== AP-2 complex subunit beta isoform X2 (XP_020921804.1), Sus scrofa ==

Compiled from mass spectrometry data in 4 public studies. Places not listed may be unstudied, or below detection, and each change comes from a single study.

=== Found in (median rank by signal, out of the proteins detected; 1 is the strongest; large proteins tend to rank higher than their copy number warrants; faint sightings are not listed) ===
muscle satellite cells — no. 480 of 2700 (1 study)
heart — no. 480 of 1700 (1 study)
maxillary alveolar bone — no. 270 of 430 (1 study)
skeletal muscle — no. 800 of 1800 (2 studies, 780 to 820)
skeletal muscle (thigh) — no. 840 of 1700 (1 study)
skeletal muscle (upper arm) — no. 860 of 1600 (1 study)

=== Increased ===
DMD exon 52 deletion vs wild type, younger than 1 week [skeletal muscle of domestic pigs]: 2.4-fold (n=4)